**Macaca mulatta GNG3 (Guanine nucleotide-binding protein subunit gamma) [G7NCS9]**

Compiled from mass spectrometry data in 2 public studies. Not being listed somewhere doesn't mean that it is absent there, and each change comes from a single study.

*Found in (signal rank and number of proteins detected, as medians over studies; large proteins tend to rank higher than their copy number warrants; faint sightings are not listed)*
• frontal pole: rank 270 of 6000 (1 study)
• supramarginal gyrus: rank 300 of 6200 (1 study)
• superior temporal gyrus: rank 510 of 6000 (1 study)
• hypothalamus: rank 740 of 6100 (1 study)
• hippocampus: rank 820 of 5800 (1 study)
• primary visual cortex: rank 400 of 1200 (1 study)
• entorhinal cortex: rank 630 of 1300 (1 study)
• dorsolateral prefrontal cortex: rank 690 of 1100 (1 study)